Title: TNNT3, Troponin T, fast skeletal muscle in Sus scrofa

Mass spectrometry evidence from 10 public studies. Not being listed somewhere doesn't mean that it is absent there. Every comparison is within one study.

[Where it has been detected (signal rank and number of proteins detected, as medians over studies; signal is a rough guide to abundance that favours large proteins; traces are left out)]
skeletal muscle: no. 9 of 780 (1 study)
skeletal muscle: no. 23 of 1400 (3 studies, 13 to 24)
fermented sausage (Sus scrofa with Lactococcus lactis): no. 37 of 1900 (1 study)
longissimus dorsi muscle: no. 64 of 5100 (1 study)
vocal fold: no. 54 of 1600 (1 study)
lung: no. 4200 of 6100 (1 study)

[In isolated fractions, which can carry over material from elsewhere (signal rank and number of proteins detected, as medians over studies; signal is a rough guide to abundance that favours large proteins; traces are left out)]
meat exudate, peptides below 10 kDa: no. 1 of 99 (1 study)

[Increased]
6 months vs 0 months old, large-body Lijiang pigs [longissimus dorsi muscle of large-body Lijiang pigs]: 10x (n=3)
6 months vs 0 months old, small-body Lijiang pigs [longissimus dorsi muscle of small-body Lijiang pigs]: 6.9x (n=3)
differentiated vs proliferating, DMD [satellite cells isolated from skeletal muscle of 3-day-old pigs and expanded in culture]: quantified only in DMD differentiated (n=4)

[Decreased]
storage at -2 C for 25 days vs fresh [exudate from pork longissimus lumborum muscle, peptides below 10 kDa]: 31x (n=3)
storage at 4 C for 15 days vs fresh [exudate from pork longissimus lumborum muscle, peptides below 10 kDa]: 13x (n=3)
DMD exon 52 deletion vs wild type, younger than 1 week [skeletal muscle of domestic pigs]: 2.7x (n=4)
Duchenne muscular dystrophy model (DMD exon 52 deletion) vs wild type [skeletal muscle (tibialis cranialis) of 3.5-month-old pigs]: 2.1x (n=3)